Saccharopine dehydrogenase (putative) (SCCPDH) in Macaca fascicularis [A0A2K5VR21]

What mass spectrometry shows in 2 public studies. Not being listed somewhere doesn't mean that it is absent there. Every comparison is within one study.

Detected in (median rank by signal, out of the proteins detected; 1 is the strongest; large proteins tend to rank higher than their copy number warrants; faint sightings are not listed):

- spinal cord  rank 960 of 5200 (1 study)
- cerebral cortex  rank 1600 of 5300 (1 study)

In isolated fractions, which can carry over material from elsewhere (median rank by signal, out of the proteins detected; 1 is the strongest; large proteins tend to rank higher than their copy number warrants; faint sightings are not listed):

- cerebral cortex, synaptosomes  rank 1600 of 7900 (1 study)